AHCY – AdoHcyase_NAD domain-containing protein, Cavia porcellus

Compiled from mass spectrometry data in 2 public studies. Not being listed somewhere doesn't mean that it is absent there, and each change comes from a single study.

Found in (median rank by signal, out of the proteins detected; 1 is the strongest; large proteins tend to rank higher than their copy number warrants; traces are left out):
- sclera | #220 of 6100 (1 study)
- retina | #330 of 6600 (1 study)
- choroid | #410 of 6700 (1 study)
- cochlea | #260 of 1300 (1 study)